Tryptophan betaine

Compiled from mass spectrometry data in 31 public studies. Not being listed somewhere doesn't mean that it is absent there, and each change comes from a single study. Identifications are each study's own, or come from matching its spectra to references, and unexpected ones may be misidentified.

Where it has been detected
  blood plasma (Homo sapiens) | 12 studies
  blood serum (Homo sapiens) | 7 studies
  urine (Homo sapiens) | 3 studies
  red blood cells (Homo sapiens) | 2 studies
  blood serum (Bos taurus) | 1 study
  edible part (Cicer arietinum) | 1 study
  scalp (Homo sapiens) | 1 study
  blood serum (Homo sapiens with Plasmodium falciparum) | 1 study
  liver (Homo sapiens) | 1 study
  feces (Homo sapiens) | 1 study
  cerebrospinal fluid (Homo sapiens) | 1 study
  tear fluid (Homo sapiens) | 1 study
  red blood cells (Homo sapiens with Babesia divergens) | 1 study
  clear cell renal cell carcinoma (Homo sapiens) | 1 study
  kidney (Homo sapiens) | 1 study
  blood serum (Mus musculus) | 1 study
  cultured kidney cells (Mus musculus) | 1 study
  feces (microbial community with Homo sapiens) | 1 study

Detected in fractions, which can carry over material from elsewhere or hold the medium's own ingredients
  erythrocyte culture medium, culture medium (Homo sapiens) | 1 study
  erythrocyte culture medium, culture medium (Homo sapiens with Babesia divergens) | 1 study
  HEC-1-A cells, culture medium (Streptococcus pyogenes with Homo sapiens) | 1 study

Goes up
  colorectal cancer vs healthy controls — human feces — 2.2x (n=30)

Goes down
  obesity without neuropathy vs lean controls — blood plasma of obese adults vs blood plasma of lean adults without neuropathy — 1.7x (n=43)
  obese with neuropathy vs lean controls — blood plasma of obese adults vs blood plasma of lean adults without neuropathy — 2x (n=43)
  Babesia divergens infection vs uninfected — human A+ erythrocyte cultures (pellets) — 1.6x (n=5)